== 39S ribosomal protein (MIJ24.9) in Arabidopsis thaliana ==

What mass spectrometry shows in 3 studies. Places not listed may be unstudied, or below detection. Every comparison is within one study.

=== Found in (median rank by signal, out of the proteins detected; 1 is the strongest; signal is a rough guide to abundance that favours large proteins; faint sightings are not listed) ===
* whole plant: rank 3600 of 10000 (1 study)

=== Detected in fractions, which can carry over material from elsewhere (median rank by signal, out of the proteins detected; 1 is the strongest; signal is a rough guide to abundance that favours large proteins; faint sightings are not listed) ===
* cell suspension culture, soluble fraction: rank 590 of 6000 (1 study)

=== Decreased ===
* Cvi-0 vs Col-0, imbibed seeds, monosomal fraction [seeds of Arabidopsis thaliana accession Cvi-0 vs seeds of Arabidopsis thaliana accession Col-0]: 2.8-fold (n=3)